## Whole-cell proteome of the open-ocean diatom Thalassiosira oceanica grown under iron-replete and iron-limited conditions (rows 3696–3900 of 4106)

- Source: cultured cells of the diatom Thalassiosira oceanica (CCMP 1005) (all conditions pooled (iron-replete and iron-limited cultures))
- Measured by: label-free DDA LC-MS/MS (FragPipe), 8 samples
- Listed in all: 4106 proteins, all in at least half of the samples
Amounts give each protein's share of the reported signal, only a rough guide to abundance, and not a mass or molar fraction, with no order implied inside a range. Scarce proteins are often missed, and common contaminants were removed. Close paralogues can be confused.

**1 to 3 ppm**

| Gene name | Protein id | Protein |
| --- | --- | --- |
| THAOC_00297 | K0TRI2 | Methyltransf_21 domain-containing protein |
| THAOC_01079 | K0TNG4 | AB hydrolase-1 domain-containing protein |
| THAOC_01090 | K0THX0 | Chitin-binding type-2 domain-containing protein |
| THAOC_01261 | K0TR03 | Conserved oligomeric Golgi complex subunit 5 |
| THAOC_01341 | K0TDS4 | Pyrimidine 5'-nucleotidase |
| THAOC_01490 | K0TN17 | AB hydrolase-1 domain-containing protein |
| THAOC_01768 | K0TQQ8 | Trichome birefringence-like C-terminal domain-containing protein |
| THAOC_01832 | K0TMP4 | Uncharacterized protein |
| THAOC_02396 | K0TQD7 | HSF-type DNA-binding domain-containing protein |
| THAOC_02403 | K0TM39 | Serine aminopeptidase S33 domain-containing protein |
| THAOC_02453 | K0TEJ6 | Methyltransf_21 domain-containing protein |
| THAOC_02505 | K0TFF6 | Helicase C-terminal domain-containing protein |
| THAOC_03196 | K0TD79 | Sulfotransferase domain-containing protein |
| THAOC_03198 | K0TL85 | Transmembrane protein 65 |
| THAOC_03230 | K0TC49 | Uncharacterized protein |
| THAOC_03315 | K0TL42 | Uncharacterized protein |
| THAOC_03332 | K0TBS7 | Histidine kinase domain-containing protein |
| THAOC_03472 | K0TPS9 | MRH domain-containing protein |
| THAOC_03707 | K0TPM8 | glutamate N-acetyltransferase |
| THAOC_03793 | K0T6V3 | Uncharacterized protein |
| THAOC_03895 | K0TK92 | Uncharacterized protein |
| THAOC_04027 | K0TK26 | Uncharacterized protein |
| THAOC_04177 | K0TAP3 | Transmembrane protein |
| THAOC_04290 | K0TAC7 | DUF393 domain-containing protein |
| THAOC_04613 | K0T4V4 | Presenilin |
| THAOC_04738 | K0TNL1 | RanBP2-type domain-containing protein |
| THAOC_04769 | K0T7L8 | Protein kinase domain-containing protein |
| THAOC_04849 | K0T474 | Uncharacterized protein |
| THAOC_05205 | K0T7Z8 | Uncharacterized protein |
| THAOC_05606 | K0T6X5 | HotDog ACOT-type domain-containing protein |
| THAOC_05719 | K0T2A6 | Uncharacterized protein |
| THAOC_05874 | K0T4G6 | MYND-type domain-containing protein |
| THAOC_06005 | K0TM73 | Carbohydrate kinase FGGY C-terminal domain-containing protein |
| THAOC_06202 | K0T591 | Uncharacterized protein |
| THAOC_06219 | K0TLY5 | Uncharacterized protein |
| THAOC_06276 | K0T543 | J domain-containing protein |
| THAOC_06545 | K0TLL8 | BZIP domain-containing protein |
| THAOC_06675 | K0SZQ1 | Protein kinase domain-containing protein |
| THAOC_06865 | K0TDZ5 | Nucleotid_trans domain-containing protein |
| THAOC_06902 | K0T1L9 | Potassium channel domain-containing protein |
| THAOC_07003 | K0TL47 | WSC domain-containing protein |
| THAOC_07528 | K0SXB5 | RRM domain-containing protein |
| THAOC_07680 | K0T154 | Diacylglycerol kinase |
| THAOC_07687 | K0SZP9 | Amino_oxidase domain-containing protein |
| THAOC_08164 | K0TAL1 | SB domain-containing protein |
| THAOC_08261 | K0TAE1 | Uncharacterized protein |
| THAOC_08449 | K0SXX3 | ethanolamine-phosphate cytidylyltransferase |
| THAOC_08764 | K0THG9 | SET domain-containing protein |
| THAOC_09104 | K0T8E6 | CTP synthase (glutamine hydrolyzing) |
| THAOC_09228 | K0TG56 | Charged multivesicular body protein 5 |
| THAOC_09404 | K0SWK8 | Uncharacterized protein |
| THAOC_09498 | K0SSI0 | EF-hand domain-containing protein |
| THAOC_10078 | K0STL9 | 5'-3' exoribonuclease 1 |
| THAOC_10160 | K0T5R5 | PH domain-containing protein |
| THAOC_10219 | K0SQL9 | Protein kinase domain-containing protein |
| THAOC_10264 | K0SUB6 | KR domain-containing protein |
| THAOC_10325 | K0SSW0 | Uncharacterized protein |
| THAOC_10326 | K0T559 | Ferrochelatase |
| THAOC_10362 | K0T503 | Uncharacterized protein |
| THAOC_10400 | K0STV5 | TraB domain-containing protein |
| THAOC_10454 | K0STP6 | PDZ domain-containing protein |
| THAOC_10518 | K0STJ6 | Uncharacterized protein |
| THAOC_10591 | K0T4G7 | Uncharacterized protein |
| THAOC_10940 | K0SNR4 | Mediator complex subunit 10 |
| THAOC_10950 | K0TBR7 | Uncharacterized protein |
| THAOC_11078 | K0TBH9 | BTB domain-containing protein |
| THAOC_12791 | K0SJ95 | Mitochondrial carrier protein |
| THAOC_13223 | K0T613 | DUF1499 domain-containing protein |
| THAOC_13338 | K0SXN5 | Uncharacterized protein |
| THAOC_13391 | K0SHW9 | SAP domain-containing protein |
| THAOC_13459 | K0T5K9 | Multidrug and toxic compound extrusion protein |
| THAOC_13701 | K0SWR7 | KR domain-containing protein |
| THAOC_14116 | K0SJF7 | Mvd1 C-terminal domain-containing protein |
| THAOC_14455 | K0SUT5 | Dehydrogenase |
| THAOC_14501 | K0SIH3 | NFACT-R_1 domain-containing protein |
| THAOC_14741 | K0SEF6 | Holocytochrome c-type synthase |
| THAOC_14831 | K0T1S3 | Uncharacterized protein |
| THAOC_15015 | K0T1G3 | GCV_T domain-containing protein |
| THAOC_15190 | K0SGJ5 | Pescadillo homolog |
| THAOC_15238 | K0SGE6 | Methyltransferase domain-containing protein |
| THAOC_15433 | K0SFU0 | Cwf18 pre-mRNA splicing factor |
| THAOC_15673 | K0SZQ4 | Uncharacterized protein |
| THAOC_15766 | K0SBQ9 | Solute-binding protein family 3/N-terminal domain-containing protein |
| THAOC_15804 | K0SBL1 | Uncharacterized protein |
| THAOC_16005 | K0SED5 | DNA topoisomerase (ATP-hydrolyzing) |
| THAOC_16172 | K0SQC4 | Vesicle-fusing ATPase |
| THAOC_16196 | K0SCT5 | Suppressor of forked domain-containing protein |
| THAOC_16232 | K0SCP3 | SRCR domain-containing protein |
| THAOC_16234 | K0SY40 | Protein kinase domain-containing protein |
| THAOC_16295 | K0SCH6 | Methyltransferase domain-containing protein |
| THAOC_16306 | K0SPY5 | Uncharacterized protein |
| THAOC_16323 | K0SPW4 | Uncharacterized protein |
| THAOC_16810 | K0SB83 | Cytosol aminopeptidase domain-containing protein |
| THAOC_17119 | K0SVN9 | Helicase ATP-binding domain-containing protein |
| THAOC_17352 | K0S9V2 | Peptidase A1 domain-containing protein |
| THAOC_17407 | K0SM45 | Sulfhydryl oxidase |
| THAOC_17476 | K0S9H3 | NF-kappa-B-activating protein C-terminal domain-containing protein |
| THAOC_17550 | K0SLN9 | Mitochondrial inner membrane protease subunit |
| THAOC_17759 | K0S9Y5 | subtilisin |
| THAOC_18149 | K0SK41 | Uncharacterized protein |
| THAOC_18238 | K0S8Q1 | Protein ENHANCED DISEASE RESISTANCE 2 C-terminal domain-containing protein |
| THAOC_19000 | K0S3F6 | Coenzyme Q-binding protein COQ10 START domain-containing protein |
| THAOC_19007 | K0S6S1 | TPR_REGION domain-containing protein |
| THAOC_19146 | K0SQ39 | Serine aminopeptidase S33 domain-containing protein |
| THAOC_19395 | K0SH20 | Phosphofructokinase domain-containing protein |
| THAOC_19479 | K0S5S3 | Uncharacterized protein |
| THAOC_19538 | K0S4H7 | NADP-dependent oxidoreductase domain-containing protein |
| THAOC_19619 | K0SNT5 | Sld5 domain-containing protein |
| THAOC_20333 | K0S2G8 | NAD(P)-bd_dom domain-containing protein |
| THAOC_20389 | K0RZX2 | BspA family leucine-rich repeat surface protein |
| THAOC_21326 | K0RZP6 | RxLR effector protein |
| THAOC_21544 | K0SBN5 | Brix domain-containing protein |
| THAOC_21713 | K0S0L1 | UDP-galactose transporter |
| THAOC_21890 | K0SAM6 | RRM Nup35-type domain-containing protein |
| THAOC_21981 | K0RVT7 | Uncharacterized protein |
| THAOC_22653 | K0SFB7 | Protein kinase domain-containing protein |
| THAOC_22749 | K0RXR9 | AB hydrolase-1 domain-containing protein |
| THAOC_22972 | K0RT55 | Glutathione peroxidase |
| THAOC_23124 | K0RWQ5 | PHD-type domain-containing protein |
| THAOC_23428 | K0S6Z0 | Uncharacterized protein |
| THAOC_23566 | K0RU65 | Dynamin-type G domain-containing protein |
| THAOC_23968 | K0RR36 | Strictosidine synthase conserved region domain-containing protein |
| THAOC_24581 | K0RRN2 | Uncharacterized protein |
| THAOC_24813 | K0S369 | ATP-grasp domain-containing protein |
| THAOC_24915 | K0RSM7 | DUF938 domain-containing protein |
| THAOC_25335 | K0RML7 | Myosin motor domain-containing protein |
| THAOC_25885 | K0S6H4 | Peptidase C45 hydrolase domain-containing protein |
| THAOC_26398 | K0RYX7 | Uncharacterized protein |
| THAOC_27046 | K0RJV6 | Glycosyltransferase family 92 protein |
| THAOC_27347 | K0S303 | Mediator of RNA polymerase II transcription subunit 21 |
| THAOC_27608 | K0RH21 | Uncharacterized protein |
| THAOC_28089 | K0S167 | ATP-synt_ab domain-containing protein |
| THAOC_28401 | K0RF49 | Uncharacterized protein |
| THAOC_28626 | K0RFY3 | PDZ domain-containing protein |
| THAOC_28784 | K0RFF4 | Ammonium_transp domain-containing protein |
| THAOC_28909 | K0RYY2 | SGNH_hydro domain-containing protein |
| THAOC_29051 | K0RYP4 | PI3K/PI4K catalytic domain-containing protein |
| THAOC_29362 | K0RDZ5 | phosphatidylinositol-3-phosphatase |
| THAOC_29425 | K0RGG5 | Translation initiation factor eIF-2B subunit delta |
| THAOC_29616 | K0RG40 | Condensin complex subunit 1 C-terminal domain-containing protein |
| THAOC_30025 | K0RPP0 | J domain-containing protein |
| THAOC_30302 | K0REL5 | Uncharacterized protein |
| THAOC_30497 | K0RA30 | Chloride channel protein |
| THAOC_30762 | K0RAQ9 | alanine transaminase |
| THAOC_30821 | K0RAM4 | histone acetyltransferase |
| THAOC_30840 | K0RUC6 | NodB homology domain-containing protein |
| THAOC_30898 | K0RMQ9 | Uncharacterized protein |
| THAOC_30992 | K0RA78 | Enoyl reductase (ER) domain-containing protein |
| THAOC_31050 | K0RTK4 | Rad21/Rec8-like protein C-terminal eukaryotic domain-containing protein |
| THAOC_31185 | K0RC86 | Pre-mRNA-splicing factor ISY1 |
| THAOC_31376 | K0R8C7 | DUF1995 domain-containing protein |
| THAOC_31529 | K0R7X6 | Trafficking protein particle complex subunit 6B |
| THAOC_31619 | K0RKT1 | Cyclic nucleotide-binding domain-containing protein |
| THAOC_31675 | K0R7L2 | Glyco_transf_20 domain-containing protein |
| THAOC_31746 | K0RAN5 | Uncharacterized protein |
| THAOC_31856 | K0RRL8 | Uncharacterized protein |
| THAOC_31989 | K0RJZ4 | Thiopurine S-methyltransferase |
| THAOC_32112 | K0R6P6 | Uncharacterized protein |
| THAOC_32231 | K0R6F2 | Uncharacterized protein |
| THAOC_32381 | K0RQ27 | DUF4097 domain-containing protein |
| THAOC_32402 | K0R640 | phenylalanine--tRNA ligase |
| THAOC_32486 | K0R5Z7 | B30.2/SPRY domain-containing protein |
| THAOC_32549 | K0R5S0 | Cas1p 10 TM acyl transferase domain-containing protein |
| THAOC_32639 | K0RP87 | FAS1 domain-containing protein |
| THAOC_32651 | K0R8R5 | Uncharacterized protein |
| THAOC_32749 | K0RHM1 | ACB domain-containing protein |
| THAOC_33057 | K0RH04 | Methyltransf_11 domain-containing protein |
| THAOC_33126 | K0RGP6 | Dynamin-type G domain-containing protein |
| THAOC_33141 | K0R7P8 | Nitric oxide synthase-interacting protein zinc-finger domain-containing protein |
| THAOC_33148 | K0RMW8 | HCO3_cotransp domain-containing protein |
| THAOC_33557 | K0R6X6 | Nucleotid_trans domain-containing protein |
| THAOC_33657 | K0REZ8 | RPAP1_N domain-containing protein |
| THAOC_34045 | K0RDY7 | ZC3H15/TMA46 family C-terminal domain-containing protein |
| THAOC_34110 | K0R5T2 | Letm1 RBD domain-containing protein |
| THAOC_34313 | K0RD27 | Cytochrome b5 heme-binding domain-containing protein |
| THAOC_34369 | K0R2M5 | Uncharacterized protein |
| THAOC_34463 | K0R3G7 | Serine hydroxymethyltransferase |
| THAOC_34493 | K0R2F3 | Uncharacterized protein |
| THAOC_34510 | K0RCL2 | ANK_REP_REGION domain-containing protein |
| THAOC_34590 | K0R3A3 | Mitochondrial ATPase complex subunit ATP10 |
| THAOC_34618 | K0R387 | 5'-nucleotidase domain-containing protein |
| THAOC_34777 | K0R1Z4 | LRRNT_2 domain-containing protein |
| THAOC_34905 | K0R1R3 | Glutaredoxin domain-containing protein |
| THAOC_35049 | K0R2H7 | Hydant_A_N domain-containing protein |
| THAOC_35103 | K0RB29 | Ion transport domain-containing protein |
| THAOC_35164 | K0R1C0 | Uncharacterized protein |
| THAOC_35192 | K0R1A5 | DHC_N2 domain-containing protein |
| THAOC_35347 | K0R3I9 | Ricin B lectin domain-containing protein |
| THAOC_35513 | K0RA40 | N-acetyltransferase domain-containing protein |
| THAOC_35517 | K0R1M3 | 4-hydroxy-3-methylbut-2-enyl diphosphate reductase |
| THAOC_35607 | K0RGT9 | Uncharacterized protein |
| THAOC_35751 | K0R0E9 | Uncharacterized protein |
| THAOC_35815 | K0R2T9 | Pherophorin domain-containing protein |
| THAOC_35846 | K0R151 | tRNA-binding domain-containing protein |
| THAOC_35923 | K0R114 | Uncharacterized protein |
| THAOC_36177 | K0R280 | Hemerythrin domain-containing protein |
| THAOC_36261 | K0RF31 | Uncharacterized protein |
| THAOC_36689 | K0QZ57 | 1-(5-phosphoribosyl)-5-[(5-phosphoribosylamino)methylideneamino]imidazole-4-carboxamideisomerase |
| THAOC_36790 | K0R7L0 | GPI transamidase component PIG-S |
| THAOC_36891 | K0R139 | Signal recognition particle subunit SRP68 |
| THAOC_36970 | K0RD61 | NTF2 domain-containing protein |
| THAOC_37422 | K0R626 | Uncharacterized protein |
| THAOC_37572 | K0RBN2 | Uncharacterized protein |
| THAOC_37731 | K0QYH4 | RCK C-terminal domain-containing protein |
| THAOC_37843 | K0RB82 | NADP-dependent oxidoreductase domain-containing protein |